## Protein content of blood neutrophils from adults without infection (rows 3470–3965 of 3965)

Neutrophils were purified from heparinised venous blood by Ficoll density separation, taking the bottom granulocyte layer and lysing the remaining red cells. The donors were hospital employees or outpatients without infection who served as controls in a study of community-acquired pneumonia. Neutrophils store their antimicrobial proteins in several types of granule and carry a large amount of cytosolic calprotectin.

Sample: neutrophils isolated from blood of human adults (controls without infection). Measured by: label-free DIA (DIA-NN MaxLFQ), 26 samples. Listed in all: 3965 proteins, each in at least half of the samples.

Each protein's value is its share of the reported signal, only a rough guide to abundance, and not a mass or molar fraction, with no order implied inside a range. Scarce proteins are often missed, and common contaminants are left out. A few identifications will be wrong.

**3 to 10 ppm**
Aladin (AAAS); Acetoacetyl-CoA synthetase (AACS); ATP-binding cassette sub-family A member 13 (ABCA13); Alpha/beta hydrolase domain-containing protein 17B (ABHD17B); Cytosolic acyl coenzyme A thioester hydrolase (ACOT7); Aftiphilin (AFTPH); Serum amyloid P-component (APCS); Amyloid beta precursor like protein 2 (APLP2); DCC-interacting protein 13-beta (APPL2); Rho guanine nucleotide exchange factor 11 (ARHGEF11); AT-rich interactive domain-containing protein 3B (ARID3B); E3 ubiquitin-protein ligase ARIH1 (ARIH1); E3 ubiquitin-protein ligase ARIH2 (ARIH2); ADP-ribosylation factor-like protein 2 (ARL2); Sarcoplasmic/endoplasmic reticulum calcium ATPase regulator ARLN (ARLN); Histone chaperone ASF1A (ASF1A); V-type proton ATPase 116 kDa subunit a 2 (ATP6V0A2); Zinc-alpha-2-glycoprotein (AZGP1); BAG family molecular chaperone regulator 2 (BAG2); BAG family molecular chaperone regulator 4 (BAG4).
Bromodomain adjacent to zinc finger domain protein 1A (BAZ1A); BCAS3 microtubule associated cell migration factor (BCAS3); BRCA2 and CDKN1A-interacting protein (BCCIP); BET1 homolog (BET1); BPI fold-containing family A member 1 (BPIFA1); Breast cancer metastasis-suppressor 1 (BRMS1); Butyrophilin subfamily 2 member A1 (BTN2A1); Glycoprotein-N-acetylgalactosamine 3-beta-galactosyltransferase 1 (C1GALT1); Uncharacterized protein C1orf50 (C1orf50); C2 domain-containing protein 5 (C2CD5); UPF0669 protein C6orf120 (C6orf120); UPF0415 protein C7orf25 (C7orf25); Complement component C9 (C9); Caspase recruitment domain-containing protein 9 (CARD9); Coiled-coil domain-containing protein 43 (CCDC43); PAT complex subunit CCDC47 (CCDC47); CD2 antigen cytoplasmic tail-binding protein 2 (CD2BP2); Cyclin-dependent kinase 2 (CDK2); Histone H3-like centromeric protein A (CENPA); Major centromere autoantigen B (CENPB).
Liver carboxylesterase 1 (CES1); Centrin-2 (CETN2); Cilia- and flagella-associated protein 20 (CFAP20); Complement factor B (CFB); Complement factor H (CFH); Chromodomain-helicase-DNA-binding protein 2 (CHD2); Rab proteins geranylgeranyltransferase component A 1 (CHM); Cytosolic iron-sulfur assembly component 2B (CIAO2B); Protein CLEC16A (CLEC16A); Ceroid-lipofuscinosis neuronal protein 6 (CLN6); Mitochondrial disaggregase (CLPB); C-Maf-inducing protein (CMIP); CB1 cannabinoid receptor-interacting protein 1 (CNRIP1); Atypical kinase COQ8A, mitochondrial (COQ8A); Ceruloplasmin (CP); Crooked neck-like protein 1 (CRNKL1); CREB-regulated transcription coactivator 2 (CRTC2); Chondroitin sulfate N-acetylgalactosaminyltransferase 2 (CSGALNACT2); RNA polymerase-associated protein CTR9 homolog (CTR9); Src substrate cortactin (CTTN).
DENN domain-containing protein 1A (DENND1A); DENN domain-containing protein 2D (DENND2D); Dehydrogenase/reductase SDR family member 11 (DHRS11); Dehydrogenase/reductase SDR family member 4 (DHRS4); ATP-dependent DNA/RNA helicase DHX36 (DHX36); ATP-dependent RNA helicase DHX8 (DHX8); Death-inducer obliterator 1 (DIDO1); ATP synthase subunit s, mitochondrial (DMAC2L); DnaJ homolog subfamily B member 6 (DNAJB6); DnaJ homolog subfamily C member 1 (DNAJC1); Cytoplasmic dynein 1 light intermediate chain 2 (DYNC1LI2); Endothelin-converting enzyme 1 (ECE1); Egl nine homolog 1 (EGLN1); Histone-lysine N-methyltransferase EHMT1 (EHMT1); Translation initiation factor eIF2B subunit delta (EIF2B4); Elongator complex protein 1 (ELP1); ER membrane protein complex subunit 3 (EMC3); Mitochondrial enolase superfamily member 1 (ENOSF1); Endoplasmic reticulum aminopeptidase 2 (ERAP2); Ergosterol biosynthetic protein 28 homolog (ERG28).
Exosome complex component RRP46 (EXOSC5); Oxaloacetate tautomerase FAHD1, mitochondrial (FAHD1); Oxaloacetate tautomerase FAHD2A, mitochondrial (FAHD2A); Constitutive coactivator of peroxisome proliferator-activated receptor gamma (FAM120B); F-box/SPRY domain-containing protein 1 (FBXO45); F-box only protein 6 (FBXO6); Pre-mRNA 3'-end-processing factor FIP1 (FIP1L1); Fragile X messenger ribonucleoprotein 1 (FMR1); Frataxin, mitochondrial (FXN); Transcriptional repressor p66-beta (GATAD2B); Guanylate-binding protein 5 (GBP5); GRIP and coiled-coil domain-containing protein 1 (GCC1); Golgi to ER traffic protein 4 homolog (GET4); Gamma-glutamylaminecyclotransferase (GGACT); Platelet glycoprotein IX (GP9); Gephyrin (GPHN); Glutathione peroxidase 3 (GPX3); General transcription factor IIF subunit 1 (GTF2F1); General transcription factor IIF subunit 2 (GTF2F2); Granzyme K (GZMK).
E3 ubiquitin-protein ligase HACE1 (HACE1); Hemoglobin subunit zeta (HBZ); Hydroxycarboxylic acid receptor 2 (HCAR2); Histone deacetylase 4 (HDAC4); Haloacid dehalogenase-like hydrolase domain-containing protein 3 (HDHD3); E3 ubiquitin-protein ligase HECTD1 (HECTD1); Protein HGH1 homolog (HGH1); Homer protein homolog 3 (HOMER3); Histone PARylation factor 1 (HPF1); Heat shock factor-binding protein 1 (HSBP1); (3R)-3-hydroxyacyl-CoA dehydrogenase (HSD17B8); Inactive hydroxysteroid dehydrogenase-like protein 1 (HSDL1); Hematopoietic SH2 domain-containing protein (HSH2D); Heat shock 70 kDa protein 14 (HSPA14); Hyccin 2 (HYCC2); Putative hydroxypyruvate isomerase (HYI); Antiviral innate immune response effector IFIT1 (IFIT1); Interferon gamma receptor 1 (IFNGR1); Insulin-like growth factor-binding protein 7 (IGFBP7); Immunoglobulin heavy constant gamma 3 (IGHG3).
Interleukin-1 receptor accessory protein (IL1RAP); Cytokine receptor common subunit gamma (IL2RG); Interleukin-6 receptor subunit alpha (IL6R); Protein IMPACT (IMPACT); Integrator complex subunit 10 (INTS10); Integrator complex subunit 11 (INTS11); Integrator complex subunit 12 (INTS12); Integrator complex subunit 13 (INTS13); Integrator complex subunit 5 (INTS5); Integrator complex subunit 6 (INTS6); Importin-4 (IPO4); Importin-8 (IPO8); Interferon regulatory factor 5 (IRF5); Pre-mRNA-splicing factor ISY1 homolog (ISY1); E3 ubiquitin-protein ligase Itchy homolog (ITCH); Integrin alpha-5 (ITGA5); Inositol 1,4,5-trisphosphate-gated calcium channel ITPR2 (ITPR2); Bifunctional arginine demethylase and lysyl-hydroxylase JMJD6 (JMJD6); Histone acetyltransferase KAT8 (KAT8); Uncharacterized protein KIAA2013 (KIAA2013).
KxDL motif-containing protein 1 (KXD1); RNA polymerase-associated protein LEO1 (LEO1); DNA ligase 4 (LIG4); Protein lin-7 homolog A (LIN7A/LIN7C); Lanosterol synthase (LSS); Cation-dependent mannose-6-phosphate receptor (M6PR); Alpha-mannosidase 2x (MAN2A2); Mitogen-activated protein kinase kinase kinase 7 (MAP3K7); Mitogen-activated protein kinase kinase kinase kinase 2 (MAP4K2); Methyl-CpG-binding domain protein 1 (MBD1); Methylcrotonoyl-CoA carboxylase subunit alpha, mitochondrial (MCCC1); Mediator of DNA damage checkpoint protein 1 (MDC1); N(6)-adenosine-methyltransferase catalytic subunit METTL3 (METTL3); Microfibrillar-associated protein 1 (MFAP1); Mitochondrial fission factor (MFF); MICAL-like protein 1 (MICALL1); Ubiquitin carboxyl-terminal hydrolase MINDY-2 (MINDY2); MMS19 nucleotide excision repair protein homolog (MMS19); MORC family CW-type zinc finger protein 3 (MORC3); MRG/MORF4L-binding protein (MRGBP).
Methionine-R-sulfoxide reductase B2, mitochondrial (MSRB2); Myotubularin (MTM1); Myotubularin-related protein 10 (MTMR10); Myotubularin-related protein 9 (MTMR9); Diphosphomevalonate decarboxylase (MVD); Nibrin (NBN); Condensin complex subunit 3 (NCAPG); Nuclear receptor coactivator 5 (NCOA5); Nuclear receptor corepressor 1 (NCOR1); Nucleoporin NDC1 (NDC1); NADH dehydrogenase [ubiquinone] 1 subunit C2 (NDUFC2); NADH dehydrogenase [ubiquinone] iron-sulfur protein 7, mitochondrial (NDUFS7); Negative elongation factor A (NELFA); Neurogenic locus notch homolog protein 2 (NOTCH2); 28S rRNA (cytosine-C(5))-methyltransferase (NSUN5); ADP-ribose glycohydrolase OARD1 (OARD1); Ornithine aminotransferase, mitochondrial (OAT); Outer dense fiber protein 2 (ODF2); Optineurin (OPTN); Pantothenate kinase 2, mitochondrial (PANK2).
[Pyruvate dehydrogenase [acetyl-transferring]]-phosphatase 1, mitochondrial (PDP1); PH-interacting protein (PHIP); Presequence protease, mitochondrial (PITRM1); Procollagen-lysine,2-oxoglutarate 5-dioxygenase 1 (PLOD1); Pleiotropic regulator 1 (PLRG1); Xaa-Arg dipeptidase (PM20D2); Polyamine-modulated factor 1 (PMF1); POU domain, class 2, transcription factor 1 (POU2F1); Amidophosphoribosyltransferase (PPAT); Peptidyl-prolyl cis-trans isomerase-like 4 (PPIL4); Protein phosphatase 1H (PPM1H); Protein phosphatase 1M (PPM1M); Serine/threonine-protein phosphatase 1 regulatory subunit 10 (PPP1R10); Serine/threonine-protein phosphatase 2A 56 kDa regulatory subunit epsilon isoform (PPP2R5E); Serine/threonine-protein phosphatase 4 regulatory subunit 2 (PPP4R2); Protein arginine N-methyltransferase 1 (PRMT1); Proline-rich protein 14 (PRR14); Protein PRRC2A (PRRC2A); Prostaglandin E synthase 2 (PTGES2); Prostaglandin reductase 1 (PTGR1).
Prostaglandin reductase 3 (PTGR3); Receptor-type tyrosine-protein phosphatase alpha (PTPRA); Pyrroline-5-carboxylate reductase 3 (PYCR3); Ras-related protein Rab-22A (RAB22A); Ras-related protein Rab-27B (RAB27B); Ras-related protein Rab-2B (RAB2B); Rab GTPase-binding effector protein 2 (RABEP2); RAF proto-oncogene serine/threonine-protein kinase (RAF1); Ran-binding protein 9 (RANBP9); Rap guanine nucleotide exchange factor 2 (RAPGEF2); RNA-binding protein 26 (RBM26); RNA-binding protein 33 (RBM33); RNA-binding protein 38 (RBM38); Recombining binding protein suppressor of hairless (RBPJ); RalBP1-associated Eps domain-containing protein 1 (REPS1); MHC class II regulatory factor RFX1 (RFX1); Regulator of G-protein signaling 2 (RGS2); Rab-interacting lysosomal protein (RILP); RING finger protein 141 (RNF141); E3 ubiquitin-protein ligase RNF149 (RNF149).
RNA polymerase II-associated protein 3 (RPAP3); Sterile alpha motif domain-containing protein 9-like (SAMD9L); Histone deacetylase complex subunit SAP130 (SAP130); Serine--tRNA ligase, mitochondrial (SARS2); Protein strawberry notch homolog 1 (SBNO1); Protein SCAF11 (SCAF11); Secretory carrier-associated membrane protein 1 (SCAMP1); Semaphorin-4D (SEMA4D); Septin-11 (SEPTIN11); Splicing factor, suppressor of white-apricot homolog (SFSWAP); Sideroflexin-2 (SFXN2); N-sulphoglucosamine sulphohydrolase (SGSH); Sharpin (SHARPIN); Single Ig IL-1-related receptor (SIGIRR); Sigma non-opioid intracellular receptor 1 (SIGMAR1); Equilibrative nucleoside transporter 1 (SLC29A1); SWI/SNF-related matrix-associated actin-dependent regulator of chromatin subfamily A member 4 (SMARCA4); Structural maintenance of chromosomes protein 4 (SMC4); Serine/threonine-protein kinase SMG1 (SMG1); Sorting nexin-15 (SNX15).
Sorting nexin-9 (SNX9); Sperm-associated antigen 1 (SPAG1); Sperm-associated antigen 7 (SPAG7); SPARC (SPARC); Signal recognition particle 19 kDa protein (SRP19); Serine/arginine-rich splicing factor 5 (SRSF5); Protein phosphatase Slingshot homolog 1 (SSH1); Signal transducer and activator of transcription 2 (STAT2); Serine/threonine-protein kinase 11-interacting protein (STK11IP); STE20/SPS1-related proline-alanine-rich protein kinase (STK39); Syntaxin-10 (STX10); Extracellular sulfatase Sulf-2 (SULF2); Sulfotransferase 1A3 (SULT1A3/SULT1A4); Small ubiquitin-related modifier 2 (SUMO2); Pre-mRNA-splicing factor SYF2 (SYF2); Transcription initiation factor TFIID subunit 9 (TAF9/TAF9B); Tax1-binding protein 1 (TAX1BP1); T-complex protein 11-like protein 1 (TCP11L1); Transcription factor Dp-1 (TFDP1); Transcription factor EB (TFEB).
TGF-beta receptor type-1 (TGFBR1); THO complex subunit 6 (THOC6); Thymidine kinase 2, mitochondrial (TK2); Toll-like receptor 1 (TLR1); Transmembrane 9 superfamily member 4 (TM9SF4); Transmembrane protein 106B (TMEM106B); Transmembrane protein 154 (TMEM154); Tumor necrosis factor receptor superfamily member 1A (TNFRSF1A); Thiamine pyrophosphokinase 1 (TPK1); EKC/KEOPS complex subunit TPRKB (TPRKB); TNF receptor-associated factor 2 (TRAF2); TRAF-type zinc finger domain-containing protein 1 (TRAFD1); TPR and ankyrin repeat-containing protein 1 (TRANK1); Thyroid receptor-interacting protein 11 (TRIP11); Pachytene checkpoint protein 2 homolog (TRIP13); Transient receptor potential cation channel subfamily M member 2 (TRPM2); Tuberin (TSC2); Elongation factor Ts, mitochondrial (TSFM); Tetratricopeptide repeat protein 9C (TTC9C); Ubiquitin-conjugating enzyme E2 J1 (UBE2J1).
Ubiquitin conjugation factor E4 B (UBE4B); Regulator of nonsense transcripts 2 (UPF2); Regulator of nonsense transcripts 3B (UPF3B); Ubiquitin carboxyl-terminal hydrolase 10 (USP10); Ubiquitin carboxyl-terminal hydrolase 32 (USP32); Vacuolar protein sorting-associated protein 54 (VPS54); Vitronectin (VTN); WW domain-containing adapter protein with coiled-coil (WAC); WD repeat and FYVE domain-containing protein 3 (WDFY3); Pre-mRNA-splicing regulator WTAP (WTAP); NEDD4-like E3 ubiquitin-protein ligase WWP2 (WWP2); 5'-3' exoribonuclease 1 (XRN1); Xylulose kinase (XYLB); Protein YIF1B (YIF1B); Tyrosine-protein kinase ZAP-70 (ZAP70); Zinc finger and BTB domain-containing protein 7B (ZBTB7B); Zinc finger RNA-binding protein (ZFR); Zinc finger FYVE domain-containing protein 1 (ZFYVE1); Zinc finger protein 638 (ZNF638); E3 ubiquitin-protein ligase ZNRF2 (ZNRF2).

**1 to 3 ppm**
4-aminobutyrate aminotransferase, mitochondrial (ABAT); Disintegrin and metalloproteinase domain-containing protein 17 (ADAM17); Adhesion G protein-coupled receptor E1 (ADGRE1); Adhesion G protein-coupled receptor E2 (ADGRE2); A-kinase anchor protein 10, mitochondrial (AKAP10); Protein AMBP (AMBP); Ankyrin repeat and KH domain-containing protein 1 (ANKHD1); Ankyrin repeat and MYND domain-containing protein 2 (ANKMY2); AP-1 complex subunit sigma-1A (AP1S1); AP-4 complex subunit beta-1 (AP4B1); AP-5 complex subunit zeta-1 (AP5Z1); AT-rich interactive domain-containing protein 2 (ARID2); ADP-ribosylation factor-like protein 6-interacting protein 4 (ARL6IP4); Set1/Ash2 histone methyltransferase complex subunit ASH2 (ASH2L); Cysteine protease ATG4B (ATG4B); Autophagy-related protein 9A (ATG9A); Ribosome biogenesis protein BRX1 homolog (BRIX1); UPF0538 protein C2orf76 (C2orf76); Calcineurin-binding protein cabin-1 (CABIN1); Caspase recruitment domain-containing protein 6 (CARD6); Caspase-7 (CASP7); Caspase-9 (CASP9); Translation initiation factor eIF2 assembly protein (CDC123); Cell adhesion molecule CEACAM21 (CEACAM21); Cell adhesion molecule CEACAM4 (CEACAM4); CASP8 and FADD-like apoptosis regulator (CFLAR); Chromosome alignment-maintaining phosphoprotein 1 (CHAMP1); Chromodomain-helicase-DNA-binding protein 1-like (CHD1L).
Charged multivesicular body protein 7 (CHMP7); ATP-dependent Clp protease proteolytic subunit, mitochondrial (CLPP); UMP-CMP kinase 2, mitochondrial (CMPK2); CCR4-NOT transcription complex subunit 10 (CNOT10); Centriolin (CNTRL); Conserved oligomeric Golgi complex subunit 2 (COG2); Conserved oligomeric Golgi complex subunit 3 (COG3); Probable serine carboxypeptidase CPVL (CPVL); Death domain-containing protein CRADD (CRADD); CREB-binding protein (CREBBP); Cleavage stimulation factor subunit 1 (CSTF1); Drebrin (DBN1); Deoxycytidylate deaminase (DCTD); C-myc promoter-binding protein (DENND4A); Pre-mRNA-splicing factor ATP-dependent RNA helicase PRP16 (DHX38); Endoribonuclease Dicer (DICER1); Disco-interacting protein 2 homolog A (DIP2A); DmX-like protein 2 (DMXL2); Deoxyribonuclease-1-like 1 (DNASE1L1); UDP-N-acetylglucosamine--dolichyl-phosphate N-acetylglucosaminephosphotransferase (DPAGT1); Protein C-mannosyl-transferase DPY19L3 (DPY19L3); Developmentally-regulated GTP-binding protein 2 (DRG2); Dual specificity protein phosphatase 22 (DUSP22); Peroxisomal bifunctional enzyme (EHHADH); Epiplakin (EPPK1); Exosome complex component RRP4 (EXOSC2); Protein FAM91A1 (FAM91A1); F-box/LRR-repeat protein 20 (FBXL20).
F-box only protein 22 (FBXO22); F-box only protein 3 (FBXO3); Four and a half LIM domains protein 1 (FHL1); Fibronectin (FN1); RNA-binding protein FXR2 (FXR2); N-acetylgalactosaminyltransferase 7 (GALNT7); GRIP and coiled-coil domain-containing protein 2 (GCC2); GTPase IMAP family member 1 (GIMAP1); GTPase IMAP family member 7 (GIMAP7); Glomulin (GLMN); Glutaminase kidney isoform, mitochondrial (GLS); Golgi SNAP receptor complex member 2 (GOSR2); GRAM domain-containing protein 4 (GRAMD4); Glutathione S-transferase Mu 3 (GSTM3); General transcription factor 3C polypeptide 3 (GTF3C3); General transcription factor 3C polypeptide 5 (GTF3C5); 3-hydroxyanthranilate 3,4-dioxygenase (HAAO); Histone deacetylase 2 (HDAC2); High mobility group nucleosome-binding domain-containing protein 5 (HMGN5); Hyaluronidase-3 (HYAL3); Huntingtin-interacting protein K (HYPK); Isocitrate dehydrogenase [NAD] subunit beta, mitochondrial (IDH3B); Indoleamine 2,3-dioxygenase 1 (IDO1); Immunoglobulin kappa variable 3D-20 (IGKV3D-20/IGKV3-20); Integrator complex subunit 2 (INTS2); Integrator complex subunit 3 (INTS3); Integrator complex subunit 4 (INTS4); Integrator complex subunit 7 (INTS7).
Integrator complex subunit 8 (INTS8); Probable E3 ubiquitin-protein ligase IRF2BPL (IRF2BPL); Ubiquitin-like protein ISG15 (ISG15); Lipid droplet-associated hydrolase (LDAH); Galectin-8 (LGALS8); Leukocyte immunoglobulin-like receptor subfamily A member 5 (LILRA5); Lysophospholipid acyltransferase 5 (LPCAT3); Lipoma-preferred partner (LPP); Leucine-rich repeat and WD repeat-containing protein 1 (LRWD1); Meiosis regulator and mRNA stability factor 1 (MARF1); MAU2 chromatid cohesion factor homolog (MAU2); Methylcrotonoyl-CoA carboxylase beta chain, mitochondrial (MCCC2); DNA replication licensing factor MCM5 (MCM5); Mediator of RNA polymerase II transcription subunit 1 (MED1); Alpha-1,6-mannosylglycoprotein 6-beta-N-acetylglucosaminyltransferase A (MGAT5); Mesoderm induction early response protein 1 (MIER1); GATOR2 complex protein MIOS (MIOS); Mortality factor 4-like protein 1 (MORF4L1); MAGUK p55 subfamily member 7 (MPP7); NADH-ubiquinone oxidoreductase chain 5 (MT-ND5); Marginal zone B- and B1-cell-specific protein (MZB1); N-alpha-acetyltransferase 16, NatA auxiliary subunit (NAA16/NAA15); Nucleus accumbens-associated protein 1 (NACC1); Protein NATD1 (NATD1); Next to BRCA1 gene 1 protein (NBR1); Nuclear receptor coactivator 7 (NCOA7); Negative elongation factor E (NELFE); Ribosome quality control complex subunit NEMF (NEMF).
NFATC2-interacting protein (NFATC2IP); Nuclear factor of activated T-cells, cytoplasmic 3 (NFATC3); Nuclear factor 1 C-type (NFIC); NF-kappa-B inhibitor epsilon (NFKBIE); Nicotinamide/nicotinic acid mononucleotide adenylyltransferase 1 (NMNAT1); Nitric oxide synthase-interacting protein (NOSIP); Non-structural maintenance of chromosomes element 4 homolog A (NSMCE4A); 5'-nucleotidase domain-containing protein 3 (NT5DC3); NudC domain-containing protein 1 (NUDCD1); Inositol polyphosphate 5-phosphatase OCRL (OCRL); OTU domain-containing protein 4 (OTUD4); Prolyl 4-hydroxylase subunit alpha-1 (P4HA1); Serine/threonine-protein phosphatase PGAM5, mitochondrial (PGAM5); Phosphatase and actin regulator 4 (PHACTR4); Phosphatidylinositol 5-phosphate 4-kinase type-2 beta (PIP4K2B); Plasminogen receptor (KT) (PLGRKT); 5'-AMP-activated protein kinase subunit beta-1 (PRKAB1); Major prion protein (PRNP); Pumilio homolog 1 (PUM1/PUM2); Glycogen phosphorylase, muscle form (PYGM); Rab-3A-interacting protein (RAB3IP); Rab GTPase-activating protein 1-like (RABGAP1L); Ras-specific guanine nucleotide-releasing factor RalGPS2 (RALGPS2); Rap guanine nucleotide exchange factor 1 (RAPGEF1); Retinoblastoma-associated protein (RB1); RNA-binding protein 27 (RBM27); Replication factor C subunit 3 (RFC3); RILP-like protein 2 (RILPL2).
RAB7A-interacting MON1-CCZ1 complex subunit 1 (RIMOC1); Regulator of microtubule dynamics protein 3 (RMDN3); Required for meiotic nuclear division protein 1 homolog (RMND1); Protein rogdi homolog (ROGDI); Regulation of nuclear pre-mRNA domain-containing protein 1A (RPRD1A/RPRD1B); Ribonucleoside-diphosphate reductase large subunit (RRM1); Runt-related transcription factor 1 (RUNX1); Retinoic acid receptor RXR-alpha (RXRA); Secernin-3 (SCRN3); Protein transport protein Sec23B (SEC23B); Protein sel-1 homolog 1 (SEL1L); O-phosphoseryl-tRNA(Sec) selenium transferase (SEPSECS); Serine incorporator 3 (SERINC3); Actin-histidine N-methyltransferase (SETD3); Sialic acid-binding Ig-like lectin 10 (SIGLEC10); Sialic acid-binding Ig-like lectin 7 (SIGLEC7); Solute carrier family 38 member 10 (SLC38A10); Nonsense-mediated mRNA decay factor SMG9 (SMG9); Transcription factor Sp1 (SP1); Spatacsin (SPG11); SPRY domain-containing protein 4 (SPRYD4); STARD3 N-terminal-like protein (STARD3NL); Syntaxin-16 (STX16); TATA-binding protein-associated factor 2N (TAF15); Transcription initiation factor TFIID subunit 6 (TAF6); Tapasin-related protein (TAPBPL); Mitochondrial import inner membrane translocase subunit TIM44 (TIMM44); Transmembrane protein 102 (TMEM102).
Transmembrane protein 214 (TMEM214); TATA element modulatory factor (TMF1); TNFAIP3-interacting protein 2 (TNIP2); TOM1-like protein 2 (TOM1L2); Mitochondrial import receptor subunit TOM40 homolog (TOMM40); Torsin-1A-interacting protein 2 (TOR1AIP2); E3 ubiquitin-protein ligase TRIM33 (TRIM33); tRNA (adenine(58)-N(1))-methyltransferase non-catalytic subunit TRM6 (TRMT6); Twinfilin-1 (TWF1); NEDD8-conjugating enzyme UBE2F (UBE2F); E3 ubiquitin-protein ligase UBR2 (UBR2); UBX domain-containing protein 2B (UBXN2B); BRCA1-A complex subunit RAP80 (UIMC1); Protein unc-93 homolog B1 (UNC93B1); Ubiquitin carboxyl-terminal hydrolase 19 (USP19); Vacuolar protein sorting-associated protein 45 (VPS45); WASH complex subunit 2C (WASHC2C); WD repeat-containing protein 13 (WDR13); WD repeat domain phosphoinositide-interacting protein 4 (WDR45); Pre-mRNA-splicing factor SYF1 (XAB2); E3 ubiquitin-protein ligase XIAP (XIAP); E3 ubiquitin-protein ligase ZFP91 (ZFP91); NFX1-type zinc finger-containing protein 1 (ZNFX1).

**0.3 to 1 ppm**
Ankyrin repeat domain-containing protein 27 (ANKRD27); Apolipoprotein C-III (APOC3); DnaJ homolog subfamily C member 17 (DNAJC17); Mediator of RNA polymerase II transcription subunit 20 (MED20); E3 ubiquitin-protein ligase UBR1 (UBR1).